Equus caballus PGAM1, Phosphoglycerate mutase

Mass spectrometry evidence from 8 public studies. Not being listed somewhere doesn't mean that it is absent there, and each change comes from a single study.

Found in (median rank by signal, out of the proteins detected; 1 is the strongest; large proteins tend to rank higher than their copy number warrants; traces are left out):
* articular cartilage | no. 49 of 3000 (1 study)
* endometrium | no. 82 of 2000 (1 study)
* superficial digital flexor tendon | no. 190 of 4600 (1 study)
* right atrium | no. 150 of 3000 (1 study)
* deep digital flexor tendon | no. 190 of 3900 (1 study)
* common digital extensor tendon | no. 210 of 3800 (1 study)
* left ventricle | no. 260 of 2700 (1 study)
* yolk sac fluid | no. 150 of 660 (1 study)
* left atrium | no. 350 of 2800 (2 studies, 180 to 520)
* uterine fluid | no. 200 of 360 (1 study)
* dental pulp | no. 320 of 880 (1 study)
* myofibroblasts | no. 1300 of 3200 (1 study)

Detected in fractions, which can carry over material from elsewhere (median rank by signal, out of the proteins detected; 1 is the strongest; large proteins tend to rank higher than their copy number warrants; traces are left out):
* myofibroblasts, culture medium | no. 67 of 610 (1 study)
* co-culture, culture medium | no. 69 of 600 (1 study)
* endometrial mesenchymal stem cells, culture medium | no. 58 of 230 (1 study)